**Macroh2a1 (Core histone macro-H2A.1), Mus musculus (entries 1 to 263 of 526)**

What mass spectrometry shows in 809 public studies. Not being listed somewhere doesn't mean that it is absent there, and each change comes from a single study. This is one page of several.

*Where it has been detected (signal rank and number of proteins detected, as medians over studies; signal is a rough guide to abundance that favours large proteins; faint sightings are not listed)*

* splenic marginal zone B cells [no. 19 of 4900 (1 study)]
* marginal zone B cells [no. 19 of 4900 (1 study)]
* B cells [no. 29 of 6000 (3 studies, 26 to 770)]
* inhibitory forebrain neurons [no. 27 of 3800 (1 study)]
* AML cells [no. 34 of 5600 (1 study)]
* liver-recruited macrophages [no. 37 of 4600 (1 study)]
* kidney glomerulus [no. 51 of 8800 (1 study)]
* spleen B cells [no. 44 of 5900 (2 studies, 41 to 48)]
* spinal cord macrophages [no. 60 of 8400 (1 study)]
* naive CD8+ T cells [no. 46 of 4700 (2 studies, 20 to 71)]
* lineage-negative bone marrow cells [no. 45 of 4000 (1 study)]
* splenic red pulp macrophages [no. 59 of 6400 (1 study)]
* preMegE bone marrow progenitors [no. 48 of 4200 (1 study)]
* glomerular endothelial cells [no. 50 of 4000 (1 study)]
* glomeruli [no. 81 of 9700 (1 study)]
* naive CD4+ T cells [no. 53 of 3800 (3 studies, 32 to 85)]
* neural retina [no. 71 of 6200 (2 studies, 57 to 85)]
* blood progenitor cells [no. 83 of 8300 (1 study)]
* Hoxb8 progenitor cells [no. 63 of 4800 (1 study)]
* activated B cells [no. 84 of 7800 (2 studies, 72 to 95)]
* hematopoietic stem cells [no. 41 of 1500 (3 studies, 20 to 110)]
* splenic CD4+ T cells [no. 45 of 1700 (1 study)]
* thymus [no. 99 of 7900 (2 studies, 89 to 110)]
* natural killer cells [no. 78 of 4600 (2 studies, 36 to 120)]
* bone marrow pro/pre-B cells [no. 75 of 4200 (1 study)]
* γδT17 cells [no. 92 of 6100 (1 study)]
* peritoneal exudate cells [no. 84 of 4700 (1 study)]
* fetal liver HSPCs [no. 76 of 3800 (1 study)]
* MutuDC cells [no. 100 of 6400 (1 study)]
* cortical GFP-negative cells [no. 82 of 3900 (2 studies, 81 to 83)]
* CD4+ T cells [no. 100 of 6100 (9 studies, middle half 53 to 170)]
* mesangial cells [no. 78 of 3500 (1 study)]
* bone marrow monocytes [no. 88 of 4100 (1 study)]
* cerebral microvessels [no. 66 of 2300 (1 study)]
* cornea (Mus musculus with Homo sapiens) [no. 45 of 830 (1 study)]
* T cells [no. 120 of 5100 (4 studies, 36 to 290)]
* heart endothelial cells [no. 47 of 820 (1 study)]
* cytotoxic T cells [no. 130 of 6600 (5 studies, 100 to 230)]
* cultured microglia [no. 140 of 7000 (1 study)]
* leukemia stem cells [no. 130 of 6100 (2 studies, 78 to 190)]
* preosteoclasts [no. 130 of 5600 (1 study)]
* T-cell blasts [no. 120 of 4100 (1 study)]
* lung endothelial cells [no. 56 of 900 (1 study)]
* cone photoreceptors [no. 63 of 1100 (1 study)]
* trachea [no. 69 of 1300 (1 study)]
* blood myeloid cells [no. 150 of 6000 (1 study)]
* spleen [no. 160 of 6600 (11 studies, middle half 72 to 320)]
* intestinal villus [no. 63 of 1000 (1 study)]
* hematopoietic progenitor cells [no. 160 of 6600 (1 study)]
* hepatoma cells [no. 190 of 8600 (1 study)]
* forebrain excitatory neurons [no. 140 of 4700 (1 study)]
* forebrain [no. 180 of 7600 (1 study)]
* intestinal crypt (Paneth cell-enriched) [no. 64 of 1000 (1 study)]
* bone marrow inflammatory monocytes [no. 170 of 6700 (1 study)]
* dorsal root ganglion macrophages [no. 88 of 1900 (1 study)]
* CD8+ T cells [no. 170 of 6500 (15 studies, middle half 66 to 330)]
* lung neutrophils [no. 130 of 4000 (2 studies, 110 to 150)]
* peritoneal mast cells [no. 150 of 4700 (1 study)]
* skeletal muscle endothelial cells [no. 61 of 810 (1 study)]
* spinal cord stem cell cultures [no. 160 of 4900 (1 study)]
* preCFU-E bone marrow progenitors [no. 150 of 4400 (1 study)]
* intestinal crypts [no. 140 of 3800 (2 studies, 42 to 240)]
* microglia [no. 190 of 6000 (9 studies, middle half 90 to 550)]
* retina [no. 140 of 3000 (15 studies, middle half 84 to 300)]
* bone marrow stromal cells [no. 70 of 800 (1 study)]
* peritoneal macrophages [no. 210 of 6800 (1 study)]
* dentate gyrus granule cell layer [no. 160 of 3700 (1 study)]
* gastric epithelial cells [no. 180 of 4400 (1 study)]
* glomerulus [no. 180 of 4200 (5 studies, 61 to 380)]
* bone marrow [no. 140 of 2600 (5 studies, 85 to 2300)]
* lymph node T cells [no. 240 of 7000 (1 study)]
* pluripotent stem cells [no. 240 of 7000 (1 study)]
* cerebellum [no. 180 of 3500 (12 studies, middle half 150 to 360)]
* Y1 cells [no. 170 of 3400 (1 study)]
* bone marrow neutrophils [no. 190 of 4000 (3 studies, 170 to 210)]
* macrophages [no. 220 of 5500 (2 studies, 170 to 280)]
* Hoxb8-derived neutrophils [no. 200 of 3900 (1 study)]
* RAW264.7 cells [no. 230 of 4900 (5 studies, 180 to 790)]
* intestinal dendritic cells [no. 82 of 580 (1 study)]
* cornea [no. 110 of 1000 (2 studies, 48 to 170)]
* BMA3.1A7 cells [no. 260 of 5500 (1 study)]
* rod photoreceptors [no. 110 of 1100 (1 study)]
* neocortex [no. 260 of 5100 (1 study)]
* spleen T cells [no. 210 of 3300 (1 study)]
* induced regulatory T cells [no. 230 of 3800 (1 study)]
* retinal progenitor cells [no. 260 of 4700 (1 study)]
* orthotopic ovarian tumor [no. 120 of 930 (1 study)]
* Hoxb8-FL cells [no. 200 of 2600 (1 study)]
* cortical cultures (Mus musculus with Human alphaherpesvirus 1) [no. 250 of 4100 (1 study)]
* pancreatic islets [no. 290 of 5500 (7 studies, 84 to 990)]
* mini-oocytes [no. 310 of 6000 (1 study)]
* Th17 cells [no. 270 of 4600 (2 studies, 100 to 440)]
* kidney abscess (Mus musculus with Staphylococcus aureus) [no. 190 of 2100 (1 study)]
* dendritic cells [no. 97 of 560 (1 study)]
* lung tumor [no. 290 of 5000 (2 studies, 110 to 480)]
* olfactory bulb [no. 260 of 3600 (3 studies, 180 to 610)]
* thoracic aorta [no. 280 of 4400 (2 studies, 260 to 300)]
* aortic root [no. 210 of 2400 (1 study)]
* calvaria [no. 290 of 4600 (1 study)]
* intestinal smooth muscle [no. 130 of 960 (1 study)]
* cecal submucosal edema [no. 200 of 2100 (1 study)]
* bone marrow-derived dendritic cells [no. 230 of 2900 (2 studies, 110 to 360)]
* MEF cells [no. 310 of 5100 (1 study)]
* stomach [no. 390 of 7700 (3 studies, 190 to 530)]
* Hoxb8-derived macrophages [no. 320 of 5100 (2 studies, 200 to 430)]
* CGR8 cells [no. 350 of 6000 (1 study)]
* pre-B cells [no. 240 of 3000 (2 studies, 150 to 340)]
* immortalized bone marrow-derived macrophages [no. 300 of 4400 (5 studies, 240 to 780)]
* Hepa 1-6 cells [no. 400 of 7800 (1 study)]
* LM3 cells [no. 350 of 5800 (1 study)]
* colon epithelium (Mus musculus with Citrobacter rodentium) [no. 370 of 6300 (1 study)]
* J774A.1 cells [no. 360 of 5900 (1 study)]
* proximal colon [no. 360 of 5900 (1 study)]
* forearm bone [no. 370 of 6400 (1 study)]
* IMG microglial cells [no. 410 of 7700 (2 studies, 120 to 700)]
* primary neurons [no. 330 of 5000 (2 studies, 320 to 340)]
* cortical neurons [no. 330 of 4900 (9 studies, middle half 160 to 480)]
* reprogrammed hepatocytes [no. 290 of 3800 (1 study)]
* muscle stem cells [no. 370 of 5900 (2 studies, 60 to 680)]
* distal colon [no. 370 of 6000 (1 study)]
* pancreatic epithelial cells [no. 360 of 5400 (1 study)]
* Ba/F3 cells [no. 350 of 4900 (3 studies, 230 to 370)]
* Paneth cells [no. 340 of 4600 (1 study)]
* cortical thymic epithelial cells [no. 280 of 2900 (1 study)]
* mast cells [no. 420 of 6600 (1 study)]
* pelvis [no. 400 of 6100 (1 study)]
* activated T cells [no. 250 of 2300 (1 study)]
* mIMCD-3 cells [no. 370 of 5100 (2 studies, 260 to 480)]
* lung [no. 390 of 5400 (20 studies, middle half 180 to 1300)]
* anterior presomitic mesoderm [no. 470 of 7500 (1 study)]
* alveolar type 2 cells [no. 340 of 3700 (1 study)]
* large intestine [no. 490 of 7300 (1 study)]
* abscess interface (Mus musculus with Staphylococcus aureus) [no. 270 of 2200 (1 study)]
* monocytic MDSCs [no. 250 of 1900 (1 study)]
* EpH4 cells [no. 250 of 1800 (1 study)]
* colon tuft cells [no. 170 of 830 (1 study)]
* astrocytes [no. 480 of 6800 (2 studies, 240 to 730)]
* jejunum [no. 390 of 4500 (4 studies, 280 to 580)]
* hippocampal neurons [no. 500 of 7300 (2 studies, 410 to 600)]
* Paneth cells (Mus musculus with Salmonella enterica) [no. 400 of 4600 (1 study)]
* cortical neurons (Mus musculus with West Nile virus) [no. 410 of 4800 (1 study)]
* C2C12 myotubes [no. 440 of 5400 (2 studies, 390 to 480)]
* colon absorptive progenitor cells [no. 240 of 1600 (1 study)]
* cancer-associated fibroblasts [no. 440 of 5500 (1 study)]
* colon enterocytes [no. 230 of 1500 (1 study)]
* colon crypt stem cells [no. 240 of 1600 (1 study)]
* bone marrow-derived macrophages [no. 400 of 4300 (12 studies, middle half 300 to 560)]
* cecum [no. 390 of 4200 (1 study)]
* kidney cortex [no. 260 of 1800 (1 study)]
* somites [no. 530 of 7500 (1 study)]
* suprachiasmatic nucleus [no. 240 of 1500 (1 study)]
* nucleus pulposus [no. 400 of 4300 (1 study)]
* synovial fluid [no. 280 of 2000 (1 study)]
* LSK hematopoietic stem and progenitor cells [no. 250 of 1500 (1 study)]
* femur [no. 500 of 6200 (1 study)]
* kidney tubules [no. 490 of 6100 (2 studies, 460 to 530)]
* type II pneumocytes [no. 260 of 1600 (1 study)]
* bEnd.3 cells [no. 480 of 5600 (1 study)]
* round spermatids [no. 510 of 6100 (2 studies, 390 to 630)]
* BV-2 cells [no. 510 of 6100 (4 studies, 320 to 750)]
* gonadal adipose tissue [no. 530 of 6400 (1 study)]
* colon epithelial cells [no. 450 of 4700 (5 studies, 170 to 1900)]
* intestinal epithelial cells [no. 560 of 7300 (1 study)]
* neural progenitor cells [no. 320 of 2400 (3 studies, 110 to 1200)]
* colon secretory progenitor cells [no. 220 of 1100 (1 study)]
* forepaw [no. 390 of 3500 (1 study)]
* pancreatic cancer cells [no. 570 of 7100 (1 study)]
* gonadal white adipocytes [no. 590 of 7600 (1 study)]
* adipose tissue [no. 550 of 6500 (1 study)]
* activated splenocytes [no. 490 of 5000 (1 study)]
* colon [no. 410 of 3400 (11 studies, middle half 380 to 590)]
* kidney [no. 520 of 5500 (22 studies, middle half 320 to 700)]
* small intestine [no. 500 of 5200 (3 studies, 420 to 940)]
* cardiac outflow tract [no. 560 of 6200 (1 study)]
* pulmonary artery smooth muscle cells [no. 330 of 2200 (1 study)]
* myeloid-derived suppressor cells [no. 130 of 340 (1 study)]
* kidney medullary cells [no. 460 of 4200 (1 study)]
* subcutaneous white adipose tissue [no. 560 of 6100 (3 studies, 480 to 1300)]
* skeletal muscle fibers [no. 230 of 1000 (2 studies, 160 to 300)]
* bone marrow-derived dendritic cells (Mus musculus with Murine coronavirus) [no. 370 of 2600 (1 study)]
* intestinal organoids [no. 500 of 4600 (3 studies, 260 to 580)]
* spermatogonia [no. 570 of 5900 (2 studies, 460 to 680)]
* immortalized macrophages [no. 520 of 4900 (1 study)]
* Neuro-2a cells [no. 540 of 5200 (4 studies, 480 to 550)]
* posterior presomitic mesoderm [no. 640 of 7400 (1 study)]
* blastocyst [no. 500 of 4400 (3 studies, 340 to 950)]
* hippocampal CA pyramidal cell layer [no. 460 of 3800 (1 study)]
* colon (Mus musculus with Citrobacter rodentium) [no. 520 of 4700 (1 study)]
* frontal cortex [no. 560 of 5400 (2 studies, 560 to 570)]
* tenocytes [no. 620 of 6200 (1 study)]
* bone marrow myeloid cells [no. 140 of 300 (1 study)]
* cortical cultures [no. 410 of 2700 (2 studies, 280 to 540)]
* activated CD4+ T cells [no. 540 of 4600 (2 studies, 350 to 740)]
* primary myoblasts [no. 570 of 5000 (2 studies, 510 to 620)]
* pancreas [no. 700 of 7400 (2 studies, 500 to 880)]
* mixed forebrain culture [no. 460 of 3300 (1 study)]
* pancreatic cancer organoids [no. 580 of 5100 (1 study)]
* osteoclasts [no. 480 of 3400 (1 study)]
* 3T3-L1 adipocytes [no. 440 of 3000 (1 study)]
* GT1-7 cells [no. 540 of 4200 (1 study)]
* AML12 cells [no. 540 of 4100 (3 studies, 440 to 610)]
* head [no. 650 of 5800 (1 study)]
* ovary [no. 710 of 6900 (2 studies, 630 to 800)]
* pericytes [no. 620 of 5000 (1 study)]
* tail tendon [no. 430 of 2300 (1 study)]
* NSC-34 cells [no. 700 of 6300 (1 study)]
* podocytes [no. 660 of 5500 (2 studies, 47 to 1300)]
* muscle satellite cells [no. 460 of 2700 (1 study)]
* ileum [no. 360 of 1600 (3 studies, 340 to 420)]
* small cell lung cancer cells [no. 690 of 5700 (1 study)]
* epididymal white adipose tissue [no. 680 of 5500 (4 studies, 520 to 1400)]
* hypothalamus [no. 650 of 5000 (8 studies, middle half 540 to 960)]
* testis [no. 670 of 5200 (9 studies, middle half 310 to 1200)]
* fibroblasts [no. 750 of 6400 (2 studies, 530 to 970)]
* calvarial osteoblasts [no. 660 of 4800 (1 study)]
* aorta [no. 570 of 3600 (5 studies, 410 to 910)]
* liver [no. 640 of 4500 (89 studies, middle half 520 to 870)]
* neural stem cells [no. 560 of 3400 (3 studies, 380 to 590)]
* MIN6 cells [no. 730 of 5600 (2 studies, 230 to 1200)]
* skin [no. 510 of 2600 (4 studies, 250 to 840)]
* embryonic fibroblasts [no. 670 of 4500 (24 studies, middle half 480 to 1000)]
* tendon [no. 540 of 3000 (2 studies, 540 to 550)]
* back skin [no. 600 of 3600 (1 study)]
* sublingual gland [no. 620 of 3900 (1 study)]
* brain [no. 710 of 5000 (39 studies, middle half 450 to 850)]
* small intestine epithelium [no. 660 of 4200 (2 studies, 310 to 1000)]
* embryonic stem cells [no. 710 of 4900 (24 studies, middle half 400 to 1100)]
* lymph node fibroblastic reticular cells [no. 530 of 2800 (1 study)]
* spinal cord [no. 580 of 3300 (6 studies, 470 to 610)]
* Th2 cells [no. 900 of 7200 (2 studies, 540 to 1300)]
* ear dermis [no. 480 of 2000 (1 study)]
* bone marrow-derived macrophages (Mus musculus with Mycobacterium avium) [no. 510 of 2100 (1 study)]
* lung adenocarcinoma cells [no. 820 of 5500 (1 study)]
* E0771 cells [no. 870 of 6000 (1 study)]
* skeletal muscle [no. 660 of 3500 (14 studies, middle half 590 to 810)]
* intestine [no. 880 of 6000 (4 studies, 340 to 1200)]
* superior mesenteric artery [no. 560 of 2400 (1 study)]
* muscle [no. 680 of 3500 (2 studies, 570 to 780)]
* prostate [no. 640 of 3100 (2 studies, 530 to 750)]
* cerebral cortex [no. 770 of 4400 (16 studies, middle half 640 to 1300)]
* hepatocytes [no. 840 of 5300 (4 studies, 270 to 1500)]
* striatum [no. 800 of 4700 (11 studies, middle half 650 to 1200)]
* LLC cells [no. 870 of 5500 (1 study)]
* iKras PDAC cells [no. 850 of 5100 (1 study)]
* ileum (Mus musculus with Schistosoma mansoni) [no. 390 of 1100 (1 study)]
* heart [no. 760 of 4000 (26 studies, middle half 650 to 1000)]
* visceral adipose tissue [no. 960 of 6300 (2 studies, 720 to 1200)]
* saliva [no. 640 of 2700 (1 study)]
* hippocampus [no. 810 of 4400 (38 studies, middle half 630 to 1100)]
* submandibular gland [no. 760 of 3900 (1 study)]
* left ventricle [no. 840 of 4600 (5 studies, 480 to 1800)]
* tibialis anterior muscle [no. 560 of 2000 (3 studies, 440 to 940)]
* CLU177 cells [no. 820 of 4100 (1 study)]
* motor cortex [no. 580 of 2100 (1 study)]
* right ventricle [no. 880 of 4600 (3 studies, 870 to 1600)]
* thalamus [no. 940 of 5200 (2 studies, 780 to 1100)]
* brown adipose tissue [no. 870 of 4300 (11 studies, middle half 650 to 1100)]
* subcutaneous adipose tissue [no. 1000 of 6200 (2 studies, 880 to 1200)]
* prefrontal cortex [no. 1000 of 5600 (4 studies, 920 to 1400)]
* hepatocellular carcinoma tumor [no. 450 of 1100 (1 study)]
* back skin dermis [no. 590 of 1900 (1 study)]
* muscle-tendon junction [no. 820 of 3400 (1 study)]
* C2C12 cells [no. 1100 of 6100 (2 studies, 620 to 1600)]